Title: Mus musculus DCC-interacting protein 13-beta (Appl2)

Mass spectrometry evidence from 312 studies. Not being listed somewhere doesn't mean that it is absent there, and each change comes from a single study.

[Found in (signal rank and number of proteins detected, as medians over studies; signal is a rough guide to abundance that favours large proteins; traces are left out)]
- γδT17 cells; #420 of 6100 (1 study)
- spinal cord macrophages; #620 of 8400 (1 study)
- Hepa 1-6 cells; #840 of 7800 (1 study)
- liver sinusoidal endothelial cells; #780 of 6500 (1 study)
- liver endothelial cells; #650 of 4100 (1 study)
- pancreas; #830 of 4800 (4 studies, 260 to 1300)
- gastric epithelial cells; #870 of 4400 (1 study)
- distal colon; #1100 of 6000 (1 study)
- MIN6 cells; #1300 of 8300 (1 study)
- spinal cord stem cell cultures; #1100 of 4900 (1 study)
- proximal colon; #1200 of 5900 (1 study)
- sublingual gland; #950 of 3900 (1 study)
- alveolar type 2 cells; #960 of 3700 (1 study)
- cortical cultures; #1000 of 4200 (1 study)
- B16 cells; #1200 of 5600 (1 study)
- submandibular gland; #1000 of 3900 (1 study)
- forebrain; #1500 of 7600 (1 study)
- astrocytes; #1500 of 6800 (2 studies, 1000 to 2000)
- cerebellum; #1400 of 5500 (9 studies, middle half 1100 to 1700)
- colon epithelial cells; #1500 of 5800 (4 studies, 1000 to 2100)
- midbrain; #1400 of 5100 (1 study)
- large intestine; #1700 of 7300 (1 study)
- testis; #1500 of 5900 (7 studies, 1100 to 3000)
- colonic mucus; #790 of 1500 (1 study)
- colon epithelium (Mus musculus with Citrobacter rodentium); #1600 of 6300 (1 study)
- thalamus; #1900 of 8800 (1 study)
- cortical GFP-negative cells; #1400 of 4700 (1 study)
- neural retina; #1700 of 6200 (2 studies, 1600 to 1800)
- subcutaneous adipose tissue; #1700 of 6200 (2 studies, 1200 to 2200)
- nucleus pulposus; #1500 of 4300 (1 study)
- colon (Mus musculus with Citrobacter rodentium); #1600 of 4700 (1 study)
- kidney glomerulus; #2200 of 8800 (1 study)
- visceral adipose tissue; #1900 of 6300 (2 studies, 1300 to 2600)
- neural stem cells; #1600 of 4000 (3 studies, 170 to 6100)
- colon; #2000 of 6100 (6 studies, 1500 to 4300)
- paw skin; #2200 of 6900 (2 studies, 2000 to 2400)
- retina; #2000 of 5400 (6 studies, 740 to 2500)
- Paneth cells; #1800 of 4600 (1 study)
- cortical cultures (Mus musculus with Human alphaherpesvirus 1); #1700 of 4100 (1 study)
- Paneth cells (Mus musculus with Salmonella enterica); #1800 of 4600 (1 study)
- adipose tissue; #2200 of 6500 (1 study)
- cortical astrocytes; #2300 of 6500 (1 study)
- lens fiber cells; #1400 of 2300 (1 study)
- brown adipose tissue; #2400 of 6600 (2 studies, 2200 to 2500)
- fibroblasts; #2600 of 7900 (1 study)
- cancer-associated fibroblasts; #2200 of 5500 (1 study)
- ovary; #2500 of 6900 (2 studies, 2300 to 2600)
- skin fibroblasts; #2200 of 5400 (1 study)
- stomach; #2600 of 7700 (3 studies, 1700 to 3900)
- hippocampus; #2200 of 5300 (23 studies, middle half 1600 to 2600)
- hippocampal neurons; #2600 of 7300 (2 studies, 2000 to 3200)
- heart left ventricle; #2200 of 5100 (1 study)
- peritoneal macrophages; #2500 of 6800 (1 study)
- spinal cord; #2200 of 5400 (2 studies, 1300 to 3200)
- naive CD4+ T cells; #2100 of 4500 (1 study)
- brain; #2400 of 5900 (29 studies, middle half 2000 to 2600)
- cerebral cortex; #2600 of 6700 (8 studies, middle half 2200 to 3000)
- saliva; #1500 of 2200 (1 study)
- right atrium; #2400 of 5500 (2 studies, 2300 to 2500)
- glomeruli; #3200 of 9700 (1 study)
- intestinal crypts; #2100 of 4100 (1 study)
- intestinal epithelial cells; #2800 of 7300 (1 study)
- Hoxb8-derived macrophages; #2300 of 5100 (2 studies, 2000 to 2700)
- brainstem; #2300 of 5000 (2 studies, 1900 to 2700)
- lung; #2600 of 6300 (13 studies, middle half 2100 to 3100)
- prefrontal cortex; #2600 of 6200 (3 studies, 1800 to 2800)
- spinal cord neural stem cells; #2400 of 5400 (1 study)
- ileum; #2600 of 6100 (1 study)
- bone marrow-derived macrophages; #2600 of 6200 (7 studies, 1200 to 3400)
- pancreatic islets; #2800 of 7200 (4 studies, 2500 to 3500)
- C2C12 cells; #2600 of 6100 (2 studies, 610 to 4600)
- pancreatic epithelial cells; #2500 of 5400 (1 study)
- thoracic aorta; #3000 of 7900 (1 study)
- spermatogonia; #2900 of 7300 (1 study)
- pancreatic cancer organoids; #2400 of 5100 (1 study)
- left atrium; #2500 of 5300 (2 studies, 2400 to 2500)
- olfactory bulb; #2400 of 5200 (2 studies, 1700 to 3100)
- fetal liver HSPCs; #1900 of 3300 (1 study)
- Purkinje cells; #1800 of 2600 (1 study)
- N9 microglia; #2800 of 6300 (1 study)
- cortex; #2600 of 5400 (2 studies, 2500 to 2700)
- kidney tubules; #2700 of 6100 (2 studies)
- CD8+ T cells; #3000 of 7400 (4 studies, 2200 to 3200)
- B16-F10 cells; #3000 of 7400 (1 study)
- lung tumor; #2600 of 5500 (1 study)
- cerebrospinal fluid; #1900 of 2800 (1 study)
- soleus muscle; #2500 of 4900 (2 studies, 1900 to 3100)
- striatum; #2700 of 5800 (6 studies, 1500 to 3800)
- forearm bone; #2900 of 6400 (1 study)
- mixed forebrain culture; #2200 of 3300 (1 study)
- corpus callosum; #2700 of 5100 (2 studies, 2500 to 2800)
- inhibitory forebrain neurons; #2300 of 3800 (1 study)
- lens; #2100 of 3100 (2 studies, 2100 to 2200)
- brain endothelial cells; #2800 of 5500 (3 studies, 2700 to 3200)
- glomerulus; #3100 of 6300 (3 studies, 1300 to 4300)
- epididymal white adipose tissue; #3000 of 6100 (2 studies, 2900 to 3100)
- dentate gyrus; #2700 of 4700 (1 study)
- sciatic nerve; #3200 of 6700 (4 studies, 1800 to 3600)
- kidney; #3000 of 6000 (15 studies, middle half 2000 to 3400)
- cecum; #2500 of 4200 (1 study)
- NIH-3T3 cells; #2700 of 4800 (2 studies, 1500 to 3900)
- RAW264.7 cells; #3000 of 5700 (2 studies, 1900 to 4100)
- microglia; #3200 of 6700 (6 studies, 530 to 5300)
- spermatocytes; #3300 of 7000 (1 study)
- right ventricle; #2800 of 4900 (2 studies, 2700 to 2900)
- diaphragm; #3200 of 6100 (1 study)
- frontal cortex; #3000 of 5400 (2 studies, 2800 to 3100)
- subcutaneous white adipose tissue; #3200 of 6100 (3 studies, 2600 to 3200)
- cultured microglia; #3500 of 7000 (1 study)
- left ventricle; #2900 of 4900 (3 studies, 2800 to 3200)
- hypothalamus; #3500 of 7100 (3 studies, 2800 to 3900)
- liver; #3400 of 6400 (26 studies, middle half 3000 to 3900)
- round spermatids; #3300 of 6100 (2 studies, 3100 to 3600)
- cortical neurons; #3300 of 5900 (2 studies, 3100 to 3500)
- embryo head; #3800 of 7400 (1 study)
- preosteoclasts; #3300 of 5600 (1 study)
- dorsal root ganglion; #4000 of 7900 (3 studies, 3200 to 4600)
- iKras PDAC cells; #3200 of 5100 (1 study)
- nucleus accumbens; #3300 of 5400 (1 study)
- gonadal adipose tissue; #3600 of 6400 (1 study)
- splenic red pulp macrophages; #3700 of 6400 (1 study)
- aorta; #3200 of 4800 (1 study)
- somites; #4000 of 7500 (1 study)
- Ba/F3 cells; #3300 of 4900 (1 study)
- NSC-34 cells; #3700 of 6300 (1 study)
- cytotoxic T cells; #3900 of 6800 (2 studies, 3700 to 4100)
- podocytes; #4100 of 7400 (1 study)
- cortical neurons (Mus musculus with West Nile virus); #3300 of 4800 (1 study)
- anterior presomitic mesoderm; #4200 of 7500 (1 study)
- mIMCD3 cells; #3600 of 5500 (1 study)
- heart; #3500 of 5200 (10 studies, middle half 2800 to 3900)
- Th2 cells; #4100 of 7200 (2 studies, 3900 to 4300)
- IMG microglial cells; #4300 of 7700 (2 studies, 3900 to 4600)
- LLC cells; #3600 of 5500 (1 study)
- hepatocytes; #4200 of 7100 (2 studies)
- small intestine; #3500 of 5200 (1 study)
- posterior presomitic mesoderm; #4200 of 7400 (1 study)
- embryonic fibroblasts; #4500 of 8200 (5 studies, 1300 to 6000)
- neocortex; #3600 of 5100 (1 study)
- blood progenitor cells; #4600 of 8300 (1 study)
- BV-2 cells; #4600 of 8100 (1 study)
- T cells; #4500 of 7400 (1 study)
- cardiac outflow tract; #4100 of 6200 (1 study)
- embryonic stem cells; #4200 of 6000 (2 studies, 4000 to 4300)
- hepatoma cells; #5000 of 8600 (1 study)
- intestine; #4800 of 7800 (2 studies, 4300 to 5200)
- spleen; #4800 of 7600 (2 studies, 3600 to 6000)
- bone marrow; #4800 of 7600 (2 studies, 3800 to 5700)
- primary neurons; #5300 of 9200 (1 study)
- gonadal white adipocytes; #5300 of 7600 (1 study)

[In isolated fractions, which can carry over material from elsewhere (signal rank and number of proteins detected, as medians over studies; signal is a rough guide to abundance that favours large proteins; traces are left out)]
- lung, extracellular vesicles; #540 of 3600 (1 study)
- brain and spinal cord, myelin; #800 of 4400 (1 study)
- cerebral cortex, synaptoneurosomes; #1500 of 8600 (1 study)
- hippocampus, cytosol; #1900 of 7800 (1 study)
- hippocampus, synaptosomes; #2200 of 8100 (1 study)
- cerebral cortex, synaptosomes; #2200 of 8100 (1 study)

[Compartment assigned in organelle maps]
- cytoplasm; liver

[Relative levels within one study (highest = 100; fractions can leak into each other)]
- brain 100, kidney 68, liver 43
- brain 100, kidney 57, liver 48
- large intestine 100, stomach 93, brain 65, lung 48, down to small intestine 29
- paw skin 100, dorsal spinal cord 88, sciatic nerve 71, dorsal root ganglion 49
- cerebellum 100, hippocampus 48, septum 45, olfactory bulb 44, down to frontal cortex 41

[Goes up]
- 4 weeks vs 1 week of age [brain of C57BL/6J mice]: 1.7× (n=9)
- Zbed6 knockout vs wild type [C2C12 mouse myoblast cells]: 1.8×
- 24 h starvation vs untreated [cultured Kras-driven mouse cancer cells (PMXS vector control line)]: 1.3× (n=3)
- 4 weeks high-fat diet then 4 weeks chow vs 8 weeks regular chow [epididymal visceral white adipose tissue of mice]: 3.7× (n=5)
- Foxn1 overexpression vs GFP control, both in hypoxia [cultured mouse keratinocytes co-cultured with dermal fibroblasts]: 2.4×
- 32 °C vs 37 °C, both in 350 mOsm/l medium [quiescent primary lung fibroblasts from mice, grown to confluence in culture]: 1.6× (n=2)
- IL-4 (48 h) vs untreated [mouse RAW264.7 macrophage cell line]: 2.3× (n=3, technical repeats)

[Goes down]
- trametinib plus nintedanib (3 days) vs untreated [secreted proteins in concentrated culture supernatant of mouse 9091 pancreatic cancer cells]: 1.8× (n=3)
- CD3/CD28 stimulation for 48 h vs not stimulated, Foxk1 knockout [CD8+ T cells from wild-type mice]: 2× (n=4)
- DSS colitis day 80 vs healthy [decellularized extracellular matrix of colon from mice]: 2.5× (n=5)
- wild-type C. rodentium-attached cells (6 dpi) vs uninfected [EpCAM+ colonic epithelial cells sorted from distal colon of C57BL/6 mice]: 2.3× (n=3)
- CRM12 C. rodentium-attached cells (6 dpi) vs uninfected [EpCAM+ colonic epithelial cells sorted from distal colon of C57BL/6 mice]: 2.1× (n=3)
- Usp30 knockout vs wild type, IL-2 maintained [in vitro activated cytotoxic T lymphocytes from mouse, maintained in IL-2]: 1.9× (n=4)
- Usp30 knockout vs wild type, both restimulated with anti-CD3 for 4.5 h [in vitro activated cytotoxic T lymphocytes from mouse, maintained in IL-2]: 1.6× (n=4)
- Usp30 knockout vs wild type, both restimulated with anti-CD3 for 4.5 h plus cycloheximide [in vitro activated cytotoxic T lymphocytes from mouse, maintained in IL-2]: 1.9× (n=4)
- treated vs untreated [distal colon of mice]: 1.5× (n=8)
- oxaliplatin (50 uM, 48 h) vs vehicle [cultured dorsal root ganglion explants of adult wild-type mice]: 1.7× (n=4)
- oxaliplatin (25 uM, 48 h) vs vehicle [cultured dorsal root ganglion explants of adult wild-type mice]: 1.8× (n=4)
- LPS (24 h) vs untreated, in MARCKS knockout cells [immortalized mouse macrophages with CRISPR MARCKS knockout]: 3.7× (n=3)
- wild-type Citrobacter rodentium infection vs uninfected [intestinal epithelial cells isolated from the colon of mice]: 1.6× (n=2)
- hepatocyte-specific Atg7 knockout vs control [cytoplasmic fraction of livers from 3-month-old C57BL/6 mice]: 4.2×
- IgE and IL-4 vs untreated [cultured primary mouse mast cells]: 2.3× (n=4)
- IL-4 and IL-33 vs untreated [cultured primary mouse mast cells]: 1.8× (n=4)
- IgE, IL-4 and IL-33 vs untreated [cultured primary mouse mast cells]: 2.5× (n=4)
- E15.5 vs E14 [neocortex lysate of CD-1 mice]: 1.8× (n=3)
- valinomycin with oleic acid vs valinomycin alone [mouse NIH-3T3 fibroblasts]: quantified only in Valinomycin (n=3)

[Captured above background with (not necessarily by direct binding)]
- astrocyte TurboID pull-down vs tdTomato control pull-down, both PBS-injected [streptavidin pull-downs of biotinylated proteins from cortex of adult mice with astrocyte-specific AAV expression]: 4.8× (n=3)
- astrocyte TurboID pull-down vs tdTomato control pull-down, both LPS-injected [streptavidin pull-downs of biotinylated proteins from cortex of adult mice with astrocyte-specific AAV expression]: 6.1× (n=3)
- astrocyte TurboID endfoot pull-down vs tdTomato control pull-down, both PBS-injected [streptavidin pull-downs of biotinylated proteins from isolated cortical blood vessels of adult mice with astrocyte-specific AAV expression]: quantified only in TurboID PBS (n=3)
- astrocyte TurboID endfoot pull-down vs tdTomato control pull-down, both LPS-injected [streptavidin pull-downs of biotinylated proteins from isolated cortical blood vessels of adult mice with astrocyte-specific AAV expression]: quantified only in TurboID LPS (n=3)
- PP1γ antibody pull-down vs IgG control [anti-PP1γ immunoprecipitation from testis of adult C57BL/6 mice]: quantified only in PP1γ IP (n=3)

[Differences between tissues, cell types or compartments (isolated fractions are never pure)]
- isolated brain endothelial cells vs full brain tissue [Mus musculus]: 1.5× lower (n=4)
- cerebellum vs frontal cortex [Mus musculus]: 2.4× higher (n=8)
- dorsal spinal cord vs dorsal root ganglia [Mus musculus]: 1.8× higher (n=6)
- kidney vs brain [Mus musculus]: 1.5× lower (n=2)
- kidney vs brain [Mus musculus]: 1.8× lower (n=2)
- liver vs brain [Mus musculus]: 2.3× lower (n=2)
- liver vs brain [Mus musculus]: 2.1× lower (n=2)
- right atrium vs right ventricle [heart tissue of mice]: 1.7× higher (n=3)